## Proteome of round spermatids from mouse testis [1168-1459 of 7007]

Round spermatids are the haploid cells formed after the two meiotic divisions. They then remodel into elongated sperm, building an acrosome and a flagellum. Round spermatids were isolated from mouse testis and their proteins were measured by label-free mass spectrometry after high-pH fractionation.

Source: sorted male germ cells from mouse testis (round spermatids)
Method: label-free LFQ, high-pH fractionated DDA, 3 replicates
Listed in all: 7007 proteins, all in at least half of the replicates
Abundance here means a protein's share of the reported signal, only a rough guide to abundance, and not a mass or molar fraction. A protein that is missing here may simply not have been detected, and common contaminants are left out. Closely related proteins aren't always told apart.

Acyl carrier protein, mitochondrial (Ndufab1): 150 ppm; Mitochondrial-processing peptidase subunit beta (Pmpcb): 150 ppm; DnaJ homolog subfamily C member 2 (Dnajc2): 150 ppm; Chloride intracellular channel protein 4 (Clic4): 150 ppm; Target of Myb1 membrane trafficking protein (Tom1): 150 ppm; Separin (Espl1): 150 ppm; Zinc finger protein 541 (Znf541): 150 ppm; X-ray repair cross-complementing protein 5 (Xrcc5): 150 ppm; Centrosomal protein of 164 kDa (Cep164): 150 ppm; RNA-binding protein Raly (Raly): 150 ppm; Thioredoxin-like protein 1 (Txnl1): 150 ppm; N-acetyl-D-glucosamine kinase (Nagk): 140 ppm; Clathrin light chain A (Clta): 140 ppm; Cytoplasmic dynein 2 intermediate chain 1 (Dync2i1): 140 ppm; Nonsense-mediated mRNA decay factor SMG9 (Smg9): 140 ppm; Tubulin-specific chaperone C (Tbcc): 140 ppm; Cilia- and flagella-associated protein 65 (Cfap65): 140 ppm; Pre-mRNA 3'-end-processing factor FIP1 (Fip1l1): 140 ppm; Sperm-associated antigen 17 (Spag17): 140 ppm; Eukaryotic translation initiation factor 4 gamma 1 (Eif4g1): 140 ppm; Ciliary microtubule inner protein 4 (Cimip4): 140 ppm; Nucleolar RNA helicase 2 (Ddx21): 140 ppm; Nuclear pore complex protein Nup50 (Nup50): 140 ppm; Ran-binding protein 9 (Ranbp9): 140 ppm; Acyl-coenzyme A thioesterase 9, mitochondrial (Acot9/Acot10): 140 ppm; Thymocyte nuclear protein 1 (Thyn1): 140 ppm; Inactive serine/threonine-protein kinase TEX14 (Tex14): 140 ppm; Cleavage and polyadenylation specificity factor subunit 3 (Cpsf3): 140 ppm; Glutathione reductase, mitochondrial (Gsr): 140 ppm; TATA element modulatory factor (Tmf1): 140 ppm.
Myosin phosphatase Rho-interacting protein (Mprip): 140 ppm; Mortality factor 4-like protein 1 (Morf4l1): 140 ppm; Dynein regulatory complex subunit 2 (Ccdc65): 140 ppm; Rab3 GTPase-activating protein catalytic subunit (Rab3gap1): 140 ppm; Conserved oligomeric Golgi complex subunit 6 (Cog6): 140 ppm; O-phosphoseryl-tRNA(Sec) selenium transferase (Sepsecs): 140 ppm; Nicotinamide phosphoribosyltransferase (Nampt): 140 ppm; DNA mismatch repair protein Msh6 (Msh6): 140 ppm; Cancer-related nucleoside-triphosphatase homolog (Ntpcr): 140 ppm; Peptidyl-prolyl cis-trans isomerase FKBP2 (Fkbp2): 140 ppm; Centrosomal protein of 131 kDa (Cep131): 140 ppm; L-2-hydroxyglutarate dehydrogenase, mitochondrial (L2hgdh): 140 ppm; ATP synthase peripheral stalk subunit F6, mitochondrial (Atp5pf): 140 ppm; Small ribosomal subunit protein uS12 (Rps23): 140 ppm; 26S proteasome non-ATPase regulatory subunit 5 (Psmd5): 140 ppm; U6 snRNA-associated Sm-like protein LSm4 (Lsm4): 140 ppm; DNA topoisomerase 2-beta (Top2b): 140 ppm; Tudor domain-containing protein 5 (Tdrd5): 140 ppm; Kinesin-like protein KIF15 (Kif15): 140 ppm; Serine/arginine-rich splicing factor 9 (Srsf9): 140 ppm; Epimerase family protein SDR39U1 (Sdr39u1): 140 ppm; Interferon-inducible GTPase 5 (Irgc): 140 ppm; Tektin-1 (Tekt1): 140 ppm; Spindle and centriole-associated protein 1 (Spice1): 140 ppm; ADP-ribosylation factor 4 (Arf4): 140 ppm; Hypoxanthine-guanine phosphoribosyltransferase (Hprt1): 140 ppm; Eukaryotic translation initiation factor 1A (Eif1a): 140 ppm; NADH dehydrogenase [ubiquinone] 1 alpha subcomplex subunit 13 (Ndufa13): 140 ppm; Ubiquitin carboxyl-terminal hydrolase 34 (Usp34): 140 ppm; Cilia- and flagella-associated protein 298 (Cfap298): 140 ppm.
General transcription factor IIF subunit 2 (Gtf2f2): 140 ppm; Rab GTPase-binding effector protein 1 (Rabep1): 140 ppm; F-actin-capping protein subunit alpha-1 (Capza1): 140 ppm; DNA polymerase delta catalytic subunit (Pold1): 140 ppm; Guanine nucleotide-binding protein G(I)/G(S)/G(T) subunit beta-2 (Gnb2): 140 ppm; STAM-binding protein (Stambp): 140 ppm; Dynein light chain Tctex-type protein 2B (Dynlt2b): 140 ppm; Glycerol-3-phosphate acyltransferase 2, mitochondrial (Gpat2): 140 ppm; Taperin (Tprn): 140 ppm; DNA topoisomerase 2-binding protein 1 (Topbp1): 140 ppm; Tax1-binding protein 1 homolog (Tax1bp1): 140 ppm; Nesprin-2 (Syne2): 140 ppm; Poly(ADP-ribose) glycohydrolase (Parg): 140 ppm; 14-3-3 protein beta/alpha (Ywhab): 140 ppm; Structural maintenance of chromosomes protein 2 (Smc2): 130 ppm; Protein DPCD (Dpcd): 130 ppm; Zinc-regulated GTPase metalloprotein activator 1 (Zng1): 130 ppm; Elongator complex protein 1 (Elp1): 130 ppm; Probable arginine--tRNA ligase, mitochondrial (Rars2): 130 ppm; Dynein axonemal intermediate chain 1 (Dnai1): 130 ppm; Isopentenyl-diphosphate Delta-isomerase 1 (Idi1): 130 ppm; Cullin-2 (Cul2): 130 ppm; Methylosome protein WDR77 (Wdr77): 130 ppm; Zona pellucida sperm-binding protein 3 receptor (Zp3r): 130 ppm; Cytochrome c oxidase subunit 7A2, mitochondrial (Cox7a2): 130 ppm; 28 kDa heat- and acid-stable phosphoprotein (Pdap1): 130 ppm; Dynamin-like GTPase OPA1, mitochondrial (Opa1): 130 ppm; Spermatogenesis-associated serine-rich protein 2 (Spats2): 130 ppm; Large ribosomal subunit protein eL29 (Rpl29): 130 ppm; Ubiquitin conjugation factor E4 B (Ube4b): 130 ppm.
3-hydroxyisobutyryl-CoA hydrolase, mitochondrial (Hibch): 130 ppm; Glucosamine-6-phosphate deaminase 1 (Gnpda1): 130 ppm; Pyridoxal phosphate homeostasis protein (Plpbp): 130 ppm; Adenosine kinase (Adk): 130 ppm; Protein TASOR (Tasor): 130 ppm; Cation channel sperm-associated auxiliary subunit beta (Catsperb): 130 ppm; Protein FAM107B (Fam107b): 130 ppm; Clathrin interactor 1 (Clint1): 130 ppm; Intraflagellar transport protein 56 (Ift56): 130 ppm; Membrane-associated progesterone receptor component 2 (Pgrmc2): 130 ppm; Beta-catenin-like protein 1 (Ctnnbl1): 130 ppm; Signal recognition particle subunit SRP68 (Srp68): 130 ppm; DnaJ homolog subfamily C member 10 (Dnajc10): 130 ppm; Surfeit locus protein 4 (Surf4): 130 ppm; DNA repair nuclease/redox regulator APEX1 (Apex1): 130 ppm; 5'-nucleotidase domain-containing protein 1 (Nt5dc1): 130 ppm; NADH dehydrogenase [ubiquinone] iron-sulfur protein 6, mitochondrial (Ndufs6): 130 ppm; X-linked lymphocyte-regulated protein PM1 (Xlr): 130 ppm; NADH dehydrogenase [ubiquinone] 1 beta subcomplex subunit 10 (Ndufb10): 130 ppm; Vacuolar protein sorting-associated protein 4A (Vps4a): 130 ppm; mRNA turnover protein 4 homolog (Mrto4): 130 ppm; 3-ketoacyl-CoA thiolase A, peroxisomal (Acaa1a): 130 ppm; [F-actin]-monooxygenase MICAL3 (Mical3): 130 ppm; Cytoskeleton-associated protein 2 (Ckap2): 130 ppm; Lipase maturation factor 1 (Lmf1): 130 ppm; Centrosomal protein CCDC61 (Ccdc61): 130 ppm; A-kinase anchor protein 12 (Akap12): 130 ppm; Tyrosine-protein phosphatase non-receptor type 23 (Ptpn23): 130 ppm; Coronin-1C (Coro1c): 130 ppm; BAG family molecular chaperone regulator 5 (Bag5): 130 ppm.
Ubiquitin carboxyl-terminal hydrolase 19 (Usp19): 130 ppm; Nuclear pore complex protein Nup133 (Nup133): 130 ppm; Transcription initiation factor TFIID subunit 6 (Taf6): 130 ppm; Anillin (Anln): 130 ppm; Nuclear pore complex protein Nup155 (Nup155): 130 ppm; RNA-binding protein 5 (Rbm5): 130 ppm; Protein polybromo-1 (Pbrm1): 130 ppm; Histone H2AX (H2ax): 130 ppm; E3 ubiquitin-protein ligase HERC2 (Herc2): 130 ppm; Ras GTPase-activating protein-binding protein 1 (G3bp1): 130 ppm; NAD-dependent malic enzyme, mitochondrial (Me2): 130 ppm; Metastasis-associated protein MTA2 (Mta2): 130 ppm; Peptidyl-prolyl cis-trans isomerase NIMA-interacting 1 (Pin1): 130 ppm; DnaJ homolog subfamily A member 4 (Dnaja4): 130 ppm; Cytoplasmic dynein 2 intermediate chain 2 (Dync2i2): 120 ppm; Cytochrome b-c1 complex subunit 6, mitochondrial (Uqcrh): 120 ppm; Sperm acrosome membrane-associated protein 1 (Spaca1): 120 ppm; UBX domain-containing protein 6 (Ubxn6): 120 ppm; Acetyl-CoA carboxylase 1 (Acaca): 120 ppm; Fibrous sheath-interacting protein 2 (Fsip2): 120 ppm; Translocation protein SEC63 homolog (Sec63): 120 ppm; Oxidation resistance protein 1 (Oxr1): 120 ppm; Intraflagellar transport-associated protein (Iftap): 120 ppm; Protein ZNRD2 (Znrd2): 120 ppm; Zinc finger CCCH domain-containing protein 18 (Zc3h18): 120 ppm; Death-inducer obliterator 1 (Dido1): 120 ppm; Ran GTPase-activating protein 1 (Rangap1): 120 ppm; Protein misato homolog 1 (Msto1): 120 ppm; SWI/SNF complex subunit SMARCC2 (Smarcc2): 120 ppm; Catenin delta-1 (Ctnnd1): 120 ppm.
Ankyrin repeat domain-containing protein 13A (Ankrd13a): 120 ppm; Synaptic vesicle membrane protein VAT-1 homolog (Vat1): 120 ppm; Ubiquitin carboxyl-terminal hydrolase 24 (Usp24): 120 ppm; Tektin-2 (Tekt2): 120 ppm; Golgi-associated PDZ and coiled-coil motif-containing protein (Gopc): 120 ppm; Bromodomain-containing protein 2 (Brd2): 120 ppm; Kinesin-1 heavy chain (Kif5b): 120 ppm; Replication protein A 14 kDa subunit (Rpa3): 120 ppm; Glycogen synthase kinase-3 alpha (Gsk3a): 120 ppm; Importin-9 (Ipo9): 120 ppm; Signal peptidase complex subunit 1 (Spcs1): 120 ppm; Exportin-5 (Xpo5): 120 ppm; Protein sel-1 homolog 1 (Sel1l): 120 ppm; NudC domain-containing protein 1 (Nudcd1): 120 ppm; Ethanolamine-phosphate cytidylyltransferase (Pcyt2): 120 ppm; Nardilysin (Nrdc): 120 ppm; Katanin p80 WD40 repeat-containing subunit B1 (Katnb1): 120 ppm; E3 ubiquitin-protein ligase UBR2 (Ubr2): 120 ppm; Centrin-1 (Cetn1): 120 ppm; Kinetochore-associated protein 1 (Kntc1): 120 ppm; DnaJ homolog subfamily B member 13 (Dnajb13): 120 ppm; Conserved oligomeric Golgi complex subunit 2 (Cog2): 120 ppm; ADP-ribosylation factor GTPase-activating protein 3 (Arfgap3): 120 ppm; Presequence protease, mitochondrial (Pitrm1): 120 ppm; RelA-associated inhibitor (Ppp1r13l): 120 ppm; Capping protein-inhibiting regulator of actin dynamics (Cracd): 120 ppm; CAP-Gly domain-containing linker protein 2 (Clip2): 120 ppm; F-box/WD repeat-containing protein 5 (Fbxw5): 120 ppm; Gamma-soluble NSF attachment protein (Napg): 120 ppm; Nucleolar protein 8 (Nol8): 120 ppm.
Gem-associated protein 5 (Gemin5): 120 ppm; Non-histone chromosomal protein HMG-14 (Hmgn1): 120 ppm; MOB kinase activator 1A (Mob1a): 120 ppm; RIMS-binding protein 3 (Rimbp3): 120 ppm; Pre-mRNA-splicing factor RBM22 (Rbm22): 120 ppm; Proteasome inhibitor PI31 subunit (Psmf1): 120 ppm; Filamin-A (Flna): 120 ppm; RNA-binding protein 44 (Rbm44): 120 ppm; Probable C-mannosyltransferase DPY19L2 (Dpy19l2): 120 ppm; UBX domain-containing protein 8 (Ubxn8): 120 ppm; Clusterin-associated protein 1 (Cluap1): 120 ppm; Kinesin-associated protein 3 (Kifap3): 120 ppm; Large ribosomal subunit protein eL32 (Rpl32): 120 ppm; Probable E3 ubiquitin-protein ligase HERC4 (Herc4): 120 ppm; TRAF3-interacting protein 1 (Traf3ip1): 120 ppm; Protein transport protein Sec16A (Sec16a): 120 ppm; Glycylpeptide N-tetradecanoyltransferase 1 (Nmt1): 120 ppm; Large ribosomal subunit protein P1 (Rplp1): 120 ppm; Hsp70-binding protein 1 (Hspbp1): 120 ppm; Exosome complex exonuclease RRP44 (Dis3): 120 ppm; E3 ubiquitin-protein ligase MYCBP2 (Mycbp2): 120 ppm; Mitochondrial proton/calcium exchanger protein (Letm1): 120 ppm; Transmembrane emp24 domain-containing protein 2 (Tmed2): 120 ppm; Microtubule-associated protein RP/EB family member 3 (Mapre3): 120 ppm; U2 small nuclear ribonucleoprotein B'' (Snrpb2): 120 ppm; Rho GTPase-activating protein 29 (Arhgap29): 120 ppm; Protein PRRC2C (Prrc2c): 120 ppm; Histone-lysine N-methyltransferase PRDM16 (Prdm16): 120 ppm; HBS1-like protein (Hbs1l): 120 ppm; Dihydrolipoyllysine-residue succinyltransferase component of 2-oxoglutarate dehydrogenase complex, mitochondrial (Dlst): 120 ppm.
Tetratricopeptide repeat protein 4 (Ttc4): 120 ppm; Importin subunit alpha-7 (Kpna6): 120 ppm; Asparagine synthetase [glutamine-hydrolyzing] (Asns): 120 ppm; AT-rich interactive domain-containing protein 2 (Arid2): 120 ppm; Gamma-aminobutyric acid receptor-associated protein-like 2 (Gabarapl2): 120 ppm; 1-acyl-sn-glycerol-3-phosphate acyltransferase alpha (Agpat1): 120 ppm; NADH dehydrogenase [ubiquinone] 1 alpha subcomplex subunit 2 (Ndufa2): 120 ppm; Protein WWC2 (Wwc2): 120 ppm; Intraflagellar transport protein 70A1 (Ift70a1): 120 ppm; Tumor susceptibility gene 101 protein (Tsg101): 120 ppm; Armadillo repeat-containing protein 3 (Armc3): 120 ppm; Tubulin alpha-8 chain (Tuba8): 120 ppm; Glucose 1,6-bisphosphate synthase (Pgm2l1): 120 ppm; Cilia- and flagella-associated protein 20 (Cfap20): 120 ppm; Leucine-rich repeat-containing protein 47 (Lrrc47): 120 ppm; Segment polarity protein dishevelled homolog DVL-1 (Dvl1): 120 ppm; Afadin (Afdn): 120 ppm; Huntingtin (Htt): 120 ppm; N-acetylglucosamine-6-phosphate deacetylase (Amdhd2): 120 ppm; 85/88 kDa calcium-independent phospholipase A2 (Pla2g6): 110 ppm; Protein LSM14 homolog B (Lsm14b): 110 ppm; Mitochondrial import inner membrane translocase subunit Tim13 (Timm13): 110 ppm; Delta(14)-sterol reductase LBR (Lbr): 110 ppm; Prosaposin (Psap): 110 ppm; Ecto-ADP-ribosyltransferase 3 (Art3): 110 ppm; Transcription elongation factor A protein 2 (Tcea2): 110 ppm; Conserved oligomeric Golgi complex subunit 3 (Cog3): 110 ppm; Testis-specific serine kinase substrate (Tsks): 110 ppm; Condensin complex subunit 1 (Ncapd2): 110 ppm; U6 snRNA-associated Sm-like protein LSm6 (Lsm6): 110 ppm.
Chitinase domain-containing protein 1 (Chid1): 110 ppm; Melanoma-associated antigen B4 (Mageb4): 110 ppm; Inactive peptidyl-prolyl cis-trans isomerase FKBP6 (Fkbp6): 110 ppm; EF-hand calcium-binding domain-containing protein 6 (Efcab6): 110 ppm; Coiled-coil domain-containing protein 136 (Ccdc136): 110 ppm; Aminopeptidase B (Rnpep): 110 ppm; tRNA-dihydrouridine(47) synthase [NAD(P)(+)]-like (Dus3l): 110 ppm; TBC1 domain family member 5 (Tbc1d5): 110 ppm; Translation initiation factor eIF2B subunit epsilon (Eif2b5): 110 ppm; Testis-expressed protein 12 (Tex12): 110 ppm; Dehydrogenase/reductase SDR family member 1 (Dhrs1): 110 ppm; Kinesin-like protein KIF11 (Kif11): 110 ppm; ADP-ribosylation factor-like protein 6 (Arl6): 110 ppm; Protein FAM221A (Fam221a): 110 ppm; Mitochondrial pyruvate carrier 2 (Mpc2): 110 ppm; Serine/threonine-protein phosphatase 2B catalytic subunit gamma isoform (Ppp3cc): 110 ppm; Cysteine desulfurase (Nfs1): 110 ppm; WD repeat-containing protein 26 (Wdr26): 110 ppm; Ubiquitin-protein ligase E3A (Ube3a): 110 ppm; Transcription factor A, mitochondrial (Tfam): 110 ppm; Enhancer of mRNA-decapping protein 3 (Edc3): 110 ppm; Metaxin-1 (Mtx1): 110 ppm; UV excision repair protein RAD23 homolog A (Rad23a): 110 ppm; Bromodomain-containing protein 3 (Brd3): 110 ppm; mRNA cap guanine-N(7) methyltransferase (Rnmt): 110 ppm; RNA-binding protein 25 (Rbm25): 110 ppm; NADH dehydrogenase [ubiquinone] iron-sulfur protein 3, mitochondrial (Ndufs3): 110 ppm; Poly(A) polymerase alpha (Papola): 110 ppm; N-alpha-acetyltransferase 35, NatC auxiliary subunit (Naa35): 110 ppm; AP-3 complex subunit beta-1 (Ap3b1): 110 ppm.
Actin-related protein 10 (Actr10): 110 ppm; Transcription initiation factor IIB (Gtf2b): 110 ppm; Nuclear pore complex protein Nup214 (Nup214): 110 ppm; Disintegrin and metalloproteinase domain-containing protein 32 (Adam32): 110 ppm; Katanin p60 ATPase-containing subunit A-like 1 (Katnal1): 110 ppm; NADH dehydrogenase [ubiquinone] 1 alpha subcomplex subunit 12 (Ndufa12): 110 ppm; TSC22 domain family protein 1 (Tsc22d1): 110 ppm; Protein FAM114A2 (Fam114a2): 110 ppm; U6 snRNA-associated Sm-like protein LSm2 (Lsm2): 110 ppm; Alcohol dehydrogenase class-3 (Adh5): 110 ppm; Atlastin-1 (Atl1): 110 ppm; Ubiquitin carboxyl-terminal hydrolase 39 (Usp39): 110 ppm; Leucine-rich repeat-containing protein 36 (Lrrc36): 110 ppm; ERO1-like protein alpha (Ero1a): 110 ppm; Sister chromatid cohesion protein PDS5 homolog A (Pds5a): 110 ppm; Meiosis-specific coiled-coil domain-containing protein MEIOC (Meioc): 110 ppm; Ankycorbin (Rai14): 110 ppm; Toll-interacting protein (Tollip): 110 ppm; Spermatogenesis-associated protein 33 (Spata33): 110 ppm; Protein deacetylase HDAC6 (Hdac6): 110 ppm; KH domain-containing RNA-binding protein QKI (Qki): 110 ppm; Uridine 5'-monophosphate synthase (Umps): 110 ppm.